## Human in vivo 3-minute salivary pellicle formed on resin composite [1-117 of 471]

The acquired pellicle is the thin protein film that saliva deposits on teeth and restorations, and it mediates later bacterial attachment. Resin composite specimens were placed in the lower buccal sulcus of healthy non-smokers for 3 minutes, after which adsorbed proteins were eluted, separated by electrophoresis and identified by tandem mass spectrometry. This material was compared with other restoratives and with bovine enamel.

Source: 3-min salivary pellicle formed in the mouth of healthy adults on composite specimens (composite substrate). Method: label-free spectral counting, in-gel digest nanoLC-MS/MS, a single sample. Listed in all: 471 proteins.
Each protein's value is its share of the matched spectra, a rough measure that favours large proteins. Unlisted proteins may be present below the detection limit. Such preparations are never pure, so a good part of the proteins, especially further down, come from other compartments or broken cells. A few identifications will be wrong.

{"gene_name": "ZG16B", "protein_id": "ZG16B_HUMAN", "protein_name": "Zymogen granule protein 16 homolog B", "amount (ppm)": 74000, "annotated_in": ""}
{"gene_name": "S100A9", "protein_id": "P06702", "protein_name": "Protein S100-A9", "amount (ppm)": 26000, "annotated_in": "secreted and cytoplasm"}
{"gene_name": "LYZ", "protein_id": "P61626", "protein_name": "Lysozyme C", "amount (ppm)": 22000, "annotated_in": "secreted"}
{"gene_name": "TGM3", "protein_id": "Q08188", "protein_name": "Protein-glutamine gamma-glutamyltransferase E", "amount (ppm)": 21000, "annotated_in": "cytoplasm"}
{"gene_name": "CA6", "protein_id": "P23280", "protein_name": "Carbonic anhydrase 6", "amount (ppm)": 19000, "annotated_in": "secreted"}
{"gene_name": "S100A8", "protein_id": "P05109", "protein_name": "Protein S100-A8", "amount (ppm)": 17000, "annotated_in": "secreted and cytoplasm"}
{"gene_name": "PIP", "protein_id": "P12273", "protein_name": "Prolactin-inducible protein", "amount (ppm)": 14000, "annotated_in": "secreted"}
{"gene_name": "ACTG1", "protein_id": "P63261", "protein_name": "Actin, cytoplasmic 2", "amount (ppm)": 13000, "annotated_in": "cytoplasm and cytoskeleton"}
{"gene_name": "ALB", "protein_id": "P02768", "protein_name": "Albumin", "amount (ppm)": 11000, "annotated_in": "secreted"}
{"gene_name": "KRT14", "protein_id": "P02533", "protein_name": "Keratin, type I cytoskeletal 14", "amount (ppm)": 11000, "annotated_in": "cytoplasm and nucleus"}
{"gene_name": "KRT5", "protein_id": "P13647", "protein_name": "Keratin, type II cytoskeletal 5", "amount (ppm)": 10000, "annotated_in": "cytoplasm"}
{"gene_name": "BPIFA2", "protein_id": "Q96DR5", "protein_name": "BPI fold-containing family A member 2", "amount (ppm)": 9400, "annotated_in": "secreted"}
{"gene_name": "LTF", "protein_id": "P02788", "protein_name": "Lactotransferrin", "amount (ppm)": 8900, "annotated_in": "secreted and cytoplasmic granule"}
{"gene_name": "ANXA1", "protein_id": "P04083", "protein_name": "Annexin A1", "amount (ppm)": 8000, "annotated_in": "nucleus and cytoplasm"}
{"gene_name": "CST1", "protein_id": "P01037", "protein_name": "Cystatin-SN", "amount (ppm)": 7500, "annotated_in": "secreted"}
{"gene_name": "DSP", "protein_id": "P15924", "protein_name": "Desmoplakin", "amount (ppm)": 7500, "annotated_in": "cell junction and desmosome"}
{"gene_name": "SLPI", "protein_id": "P03973", "protein_name": "Antileukoproteinase", "amount (ppm)": 7300, "annotated_in": "secreted"}
{"gene_name": "MPO", "protein_id": "P05164", "protein_name": "Myeloperoxidase", "amount (ppm)": 6500, "annotated_in": "lysosome"}
{"gene_name": "DEFA1/DEFA3", "protein_id": "P59665", "protein_name": "Neutrophil defensin 1", "amount (ppm)": 6500, "annotated_in": "secreted"}
{"gene_name": "SFN", "protein_id": "P31947", "protein_name": "14-3-3 protein sigma", "amount (ppm)": 5500, "annotated_in": "cytoplasm and nucleus"}
{"gene_name": "ALDOA", "protein_id": "P04075", "protein_name": "Fructose-bisphosphate aldolase A", "amount (ppm)": 5500, "annotated_in": "cytoplasm and myofibril"}
{"gene_name": "PKM", "protein_id": "P14618", "protein_name": "Pyruvate kinase PKM", "amount (ppm)": 5200, "annotated_in": "cytoplasm and nucleus"}
{"gene_name": "KRT16", "protein_id": "P08779", "protein_name": "Keratin, type I cytoskeletal 16", "amount (ppm)": 5000, "annotated_in": ""}
{"gene_name": "AHNAK", "protein_id": "Q09666", "protein_name": "Neuroblast differentiation-associated protein AHNAK", "amount (ppm)": 5000, "annotated_in": "nucleus"}
{"gene_name": "IGHG1", "protein_id": "P0DOX5", "protein_name": "Immunoglobulin gamma-1 heavy chain", "amount (ppm)": 4900, "annotated_in": "secreted and cell membrane"}
{"gene_name": "DSG1", "protein_id": "Q02413", "protein_name": "Desmoglein-1", "amount (ppm)": 4600, "annotated_in": "cell membrane and cell junction"}
{"gene_name": "AMY1A", "protein_id": "AMY1_HUMAN", "protein_name": "Alpha-amylase 1", "amount (ppm)": 4600, "annotated_in": ""}
{"gene_name": "KRT6A", "protein_id": "P02538", "protein_name": "Keratin, type II cytoskeletal 6A", "amount (ppm)": 4600, "annotated_in": ""}
{"gene_name": "ACTN4", "protein_id": "O43707", "protein_name": "Alpha-actinin-4", "amount (ppm)": 4500, "annotated_in": "nucleus and cytoplasm"}
{"gene_name": "LPO", "protein_id": "P22079", "protein_name": "Lactoperoxidase", "amount (ppm)": 4400, "annotated_in": "secreted and cytoplasm"}
{"gene_name": "C4A", "protein_id": "P0C0L4", "protein_name": "Complement C4-A", "amount (ppm)": 4200, "annotated_in": "secreted and synapse"}
{"gene_name": "APOA1", "protein_id": "P02647", "protein_name": "Apolipoprotein A-I", "amount (ppm)": 4100, "annotated_in": "secreted"}
{"gene_name": "PFN1", "protein_id": "P07737", "protein_name": "Profilin-1", "amount (ppm)": 4100, "annotated_in": "cytoplasm and cytoskeleton"}
{"gene_name": "LCP1", "protein_id": "P13796", "protein_name": "Plastin-2", "amount (ppm)": 4100, "annotated_in": "cytoplasm and cytoskeleton"}
{"gene_name": "IGKC", "protein_id": "P01834", "protein_name": "Immunoglobulin kappa constant", "amount (ppm)": 4000, "annotated_in": "secreted and cell membrane"}
{"gene_name": "S100A12", "protein_id": "P80511", "protein_name": "Protein S100-A12", "amount (ppm)": 3900, "annotated_in": "secreted and cytoplasm"}
{"gene_name": "KRT13", "protein_id": "P13646", "protein_name": "Keratin, type I cytoskeletal 13", "amount (ppm)": 3900, "annotated_in": ""}
{"gene_name": "KRT4", "protein_id": "P19013", "protein_name": "Keratin, type II cytoskeletal 4", "amount (ppm)": 3900, "annotated_in": ""}
{"gene_name": "ANXA2", "protein_id": "P07355", "protein_name": "Annexin A2", "amount (ppm)": 3900, "annotated_in": "secreted and extracellular space"}
{"gene_name": "PGK1", "protein_id": "P00558", "protein_name": "Phosphoglycerate kinase 1", "amount (ppm)": 3800, "annotated_in": "cytoplasm and cytosol"}
{"gene_name": "GAPDH", "protein_id": "P04406", "protein_name": "Glyceraldehyde-3-phosphate dehydrogenase", "amount (ppm)": 3800, "annotated_in": "cytoplasm and cytosol"}
{"gene_name": "SERPINB1", "protein_id": "P30740", "protein_name": "Leukocyte elastase inhibitor", "amount (ppm)": 3700, "annotated_in": "secreted and cytoplasm"}
{"gene_name": "FABP5", "protein_id": "Q01469", "protein_name": "Fatty acid-binding protein 5", "amount (ppm)": 3200, "annotated_in": "cytoplasm and nucleus"}
{"gene_name": "GSN", "protein_id": "P06396", "protein_name": "Gelsolin", "amount (ppm)": 3200, "annotated_in": "cytoplasm and cytoskeleton"}
{"gene_name": "MGP", "protein_id": "P08493", "protein_name": "Matrix Gla protein", "amount (ppm)": 3200, "annotated_in": "secreted"}
{"gene_name": "CRNN", "protein_id": "Q9UBG3", "protein_name": "Cornulin", "amount (ppm)": 3200, "annotated_in": "cytoplasm"}
{"gene_name": "PIGR", "protein_id": "P01833", "protein_name": "Polymeric immunoglobulin receptor", "amount (ppm)": 3100, "annotated_in": "cell membrane and secreted"}
{"gene_name": "KLK10", "protein_id": "O43240", "protein_name": "Kallikrein-10", "amount (ppm)": 3100, "annotated_in": "secreted"}
{"gene_name": "PRTN3", "protein_id": "P24158", "protein_name": "Myeloblastin", "amount (ppm)": 3100, "annotated_in": "cytoplasmic granule and secreted"}
{"gene_name": "G6PD", "protein_id": "P11413", "protein_name": "Glucose-6-phosphate 1-dehydrogenase", "amount (ppm)": 3100, "annotated_in": "cytoplasm and cytosol"}
{"gene_name": "PRR27", "protein_id": "Q6MZM9", "protein_name": "Proline-rich protein 27", "amount (ppm)": 3100, "annotated_in": "secreted"}
{"gene_name": "LGALS3", "protein_id": "P17931", "protein_name": "Galectin-3", "amount (ppm)": 3100, "annotated_in": "cytoplasm and nucleus"}
{"gene_name": "PGD", "protein_id": "P52209", "protein_name": "6-phosphogluconate dehydrogenase, decarboxylating", "amount (ppm)": 3100, "annotated_in": "cytoplasm"}
{"gene_name": "JUP", "protein_id": "P14923", "protein_name": "Junction plakoglobin", "amount (ppm)": 3000, "annotated_in": "cell junction and adherens junction"}
{"gene_name": "HSPB1", "protein_id": "P04792", "protein_name": "Heat shock protein beta-1", "amount (ppm)": 2800, "annotated_in": "cytoplasm and nucleus"}
{"gene_name": "TUBB4B", "protein_id": "P68371", "protein_name": "Tubulin beta-4B chain", "amount (ppm)": 2800, "annotated_in": "cytoplasm and cytoskeleton"}
{"gene_name": "SPRR3", "protein_id": "Q9UBC9", "protein_name": "Small proline-rich protein 3", "amount (ppm)": 2700, "annotated_in": "cytoplasm"}
{"gene_name": "TUBA1B", "protein_id": "P68363", "protein_name": "Tubulin alpha-1B chain", "amount (ppm)": 2700, "annotated_in": "cytoplasm and cytoskeleton"}
{"gene_name": "CST5", "protein_id": "P28325", "protein_name": "Cystatin-D", "amount (ppm)": 2700, "annotated_in": "secreted"}
{"gene_name": "DSG3", "protein_id": "P32926", "protein_name": "Desmoglein-3", "amount (ppm)": 2700, "annotated_in": "cell membrane and cell junction"}
{"gene_name": "CFL1", "protein_id": "P23528", "protein_name": "Cofilin-1", "amount (ppm)": 2600, "annotated_in": "nucleus and cytoplasm"}
{"gene_name": "EEF1A1/EEF1A1P5", "protein_id": "P68104", "protein_name": "Elongation factor 1-alpha 1", "amount (ppm)": 2600, "annotated_in": "cytoplasm and nucleus"}
{"gene_name": "KRT84", "protein_id": "Q9NSB2", "protein_name": "Keratin, type II cuticular Hb4", "amount (ppm)": 2500, "annotated_in": ""}
{"gene_name": "C3", "protein_id": "P01024", "protein_name": "Complement C3", "amount (ppm)": 2500, "annotated_in": "secreted and cell surface"}
{"gene_name": "YWHAZ", "protein_id": "P63104", "protein_name": "14-3-3 protein zeta/delta", "amount (ppm)": 2400, "annotated_in": "cytoplasm and melanosome"}
{"gene_name": "EZR", "protein_id": "P15311", "protein_name": "Ezrin", "amount (ppm)": 2400, "annotated_in": "apical cell membrane and cell projection"}
{"gene_name": "CAPN1", "protein_id": "P07384", "protein_name": "Calpain-1 catalytic subunit", "amount (ppm)": 2400, "annotated_in": "cytoplasm and cell membrane"}
{"gene_name": "TKT", "protein_id": "P29401", "protein_name": "Transketolase", "amount (ppm)": 2400, "annotated_in": ""}
{"gene_name": "THBS1", "protein_id": "P07996", "protein_name": "Thrombospondin-1", "amount (ppm)": 2300, "annotated_in": "secreted and cell surface"}
{"gene_name": "PRDX6", "protein_id": "P30041", "protein_name": "Peroxiredoxin-6", "amount (ppm)": 2300, "annotated_in": "cytoplasm and lysosome"}
{"gene_name": "AZU1", "protein_id": "P20160", "protein_name": "Azurocidin", "amount (ppm)": 2300, "annotated_in": "cytoplasmic granule membrane"}
{"gene_name": "CSTB", "protein_id": "P04080", "protein_name": "Cystatin-B", "amount (ppm)": 2300, "annotated_in": "cytoplasm and nucleus"}
{"gene_name": "ADH7", "protein_id": "P40394", "protein_name": "All-trans-retinol dehydrogenase [NAD(+)] ADH7", "amount (ppm)": 2200, "annotated_in": "cytoplasm"}
{"gene_name": "DMBT1", "protein_id": "Q9UGM3", "protein_name": "Scavenger receptor cysteine-rich domain-containing protein DMBT1", "amount (ppm)": 2200, "annotated_in": "secreted"}
{"gene_name": "KRT78", "protein_id": "Q8N1N4", "protein_name": "Keratin, type II cytoskeletal 78", "amount (ppm)": 2200, "annotated_in": ""}
{"gene_name": "SBSN", "protein_id": "Q6UWP8", "protein_name": "Suprabasin", "amount (ppm)": 2200, "annotated_in": "secreted"}
{"gene_name": "HSP90AA1", "protein_id": "P07900", "protein_name": "Heat shock protein HSP 90-alpha", "amount (ppm)": 2200, "annotated_in": "nucleus and cytoplasm"}
{"gene_name": "CST3", "protein_id": "P01034", "protein_name": "Cystatin-C", "amount (ppm)": 2200, "annotated_in": "secreted"}
{"gene_name": "YWHAE", "protein_id": "P62258", "protein_name": "14-3-3 protein epsilon", "amount (ppm)": 2200, "annotated_in": "nucleus and cytoplasm"}
{"gene_name": "CRISP3", "protein_id": "P54108", "protein_name": "Cysteine-rich secretory protein 3", "amount (ppm)": 2200, "annotated_in": "secreted"}
{"gene_name": "NAGK", "protein_id": "Q9UJ70", "protein_name": "N-acetyl-D-glucosamine kinase", "amount (ppm)": 2100, "annotated_in": ""}
{"gene_name": "DSC1", "protein_id": "Q08554", "protein_name": "Desmocollin-1", "amount (ppm)": 2100, "annotated_in": "cell membrane and cell junction"}
{"gene_name": "RNASE4", "protein_id": "P34096", "protein_name": "Ribonuclease 4", "amount (ppm)": 2100, "annotated_in": "secreted"}
{"gene_name": "IGHA1", "protein_id": "P01876", "protein_name": "Immunoglobulin heavy constant alpha 1", "amount (ppm)": 2100, "annotated_in": "secreted and cell membrane"}
{"gene_name": "SPARCL1", "protein_id": "Q14515", "protein_name": "SPARC-like protein 1", "amount (ppm)": 2100, "annotated_in": "secreted and extracellular space"}
{"gene_name": "PPIA", "protein_id": "P62937", "protein_name": "Peptidyl-prolyl cis-trans isomerase A", "amount (ppm)": 2100, "annotated_in": "cytoplasm and secreted"}
{"gene_name": "PRDX5", "protein_id": "P30044", "protein_name": "Peroxiredoxin-5, mitochondrial", "amount (ppm)": 2100, "annotated_in": "mitochondrion and cytoplasm"}
{"gene_name": "A2ML1", "protein_id": "A8K2U0", "protein_name": "Alpha-2-macroglobulin-like protein 1", "amount (ppm)": 2000, "annotated_in": "secreted"}
{"gene_name": "IGLL5", "protein_id": "P0DOX8", "protein_name": "Immunoglobulin lambda-1 light chain", "amount (ppm)": 2000, "annotated_in": "secreted and cell membrane"}
{"gene_name": "FLG2", "protein_id": "Q5D862", "protein_name": "Filaggrin-2", "amount (ppm)": 2000, "annotated_in": "cytoplasm and cytoplasmic granule"}
{"gene_name": "IQGAP1", "protein_id": "P46940", "protein_name": "Ras GTPase-activating-like protein IQGAP1", "amount (ppm)": 2000, "annotated_in": "cell membrane and nucleus"}
{"gene_name": "RPS19", "protein_id": "P39019", "protein_name": "Small ribosomal subunit protein eS19", "amount (ppm)": 2000, "annotated_in": "cytoplasm and nucleus"}
{"gene_name": "PCBP1", "protein_id": "Q15365", "protein_name": "Poly(rC)-binding protein 1", "amount (ppm)": 1900, "annotated_in": "nucleus and cytoplasm"}
{"gene_name": "GSTP1", "protein_id": "P09211", "protein_name": "Glutathione S-transferase P", "amount (ppm)": 1900, "annotated_in": "cytoplasm and mitochondrion"}
{"gene_name": "GCA", "protein_id": "P28676", "protein_name": "Grancalcin", "amount (ppm)": 1800, "annotated_in": "cytoplasm and cytoplasmic granule membrane"}
{"gene_name": "CST4", "protein_id": "P01036", "protein_name": "Cystatin-S", "amount (ppm)": 1800, "annotated_in": "secreted"}
{"gene_name": "TPM3", "protein_id": "P06753", "protein_name": "Tropomyosin alpha-3 chain", "amount (ppm)": 1800, "annotated_in": "cytoplasm and cytoskeleton"}
{"gene_name": "ERO1A", "protein_id": "Q96HE7", "protein_name": "ERO1-like protein alpha", "amount (ppm)": 1800, "annotated_in": "endoplasmic reticulum and Golgi"}
{"gene_name": "CAMP", "protein_id": "P49913", "protein_name": "Cathelicidin antimicrobial peptide", "amount (ppm)": 1800, "annotated_in": "secreted and vesicle"}
{"gene_name": "P4HB", "protein_id": "P07237", "protein_name": "Protein disulfide-isomerase", "amount (ppm)": 1800, "annotated_in": "endoplasmic reticulum and melanosome"}
{"gene_name": "PDIA3", "protein_id": "P30101", "protein_name": "Protein disulfide-isomerase A3", "amount (ppm)": 1700, "annotated_in": "endoplasmic reticulum and melanosome"}
{"gene_name": "MUC7", "protein_id": "Q8TAX7", "protein_name": "Mucin-7", "amount (ppm)": 1700, "annotated_in": "secreted"}
{"gene_name": "HNRNPA2B1", "protein_id": "P22626", "protein_name": "Heterogeneous nuclear ribonucleoproteins A2/B1", "amount (ppm)": 1700, "annotated_in": "nucleus and nucleoplasm"}
{"gene_name": "KRT17", "protein_id": "Q04695", "protein_name": "Keratin, type I cytoskeletal 17", "amount (ppm)": 1700, "annotated_in": "cytoplasm"}
{"gene_name": "ARG1", "protein_id": "P05089", "protein_name": "Arginase-1", "amount (ppm)": 1700, "annotated_in": "cytoplasm and cytoplasmic granule"}
{"gene_name": "PRDX1", "protein_id": "Q06830", "protein_name": "Peroxiredoxin-1", "amount (ppm)": 1700, "annotated_in": "cytoplasm and melanosome"}
{"gene_name": "ARPC2", "protein_id": "O15144", "protein_name": "Actin-related protein 2/3 complex subunit 2", "amount (ppm)": 1700, "annotated_in": "cytoplasm and cytoskeleton"}
{"gene_name": "NCCRP1", "protein_id": "Q6ZVX7", "protein_name": "F-box only protein 50", "amount (ppm)": 1700, "annotated_in": "cytoplasm"}
{"gene_name": "ELANE", "protein_id": "P08246", "protein_name": "Neutrophil elastase", "amount (ppm)": 1700, "annotated_in": "cytoplasmic vesicle and phagosome"}
{"gene_name": "SERPINB5", "protein_id": "P36952", "protein_name": "Serpin B5", "amount (ppm)": 1600, "annotated_in": "secreted and extracellular space"}
{"gene_name": "CAP1", "protein_id": "Q01518", "protein_name": "Adenylyl cyclase-associated protein 1", "amount (ppm)": 1600, "annotated_in": "cell membrane"}
{"gene_name": "FGB", "protein_id": "P02675", "protein_name": "Fibrinogen beta chain", "amount (ppm)": 1600, "annotated_in": "secreted"}
{"gene_name": "CAT", "protein_id": "P04040", "protein_name": "Catalase", "amount (ppm)": 1600, "annotated_in": "peroxisome"}
{"gene_name": "KLK12", "protein_id": "Q9UKR0", "protein_name": "Kallikrein-12", "amount (ppm)": 1600, "annotated_in": "secreted"}
{"gene_name": "STIP1", "protein_id": "P31948", "protein_name": "Stress-induced-phosphoprotein 1", "amount (ppm)": 1600, "annotated_in": "cytoplasm and nucleus"}
{"gene_name": "AZGP1", "protein_id": "P25311", "protein_name": "Zinc-alpha-2-glycoprotein", "amount (ppm)": 1500, "annotated_in": "secreted"}
{"gene_name": "IGHG2", "protein_id": "P01859", "protein_name": "Immunoglobulin heavy constant gamma 2", "amount (ppm)": 1500, "annotated_in": "secreted and cell membrane"}

ZG16B, a small lectin-like protein secreted by salivary glands, leads the list, followed by other salivary components such as lysozyme, carbonic anhydrase 6, prolactin-inducible protein and BPIFA2. Neutrophil granule and cytosolic proteins (S100A8/A9/A12, myeloperoxidase, defensin 1, azurocidin) are also prominent, as expected for oral fluid.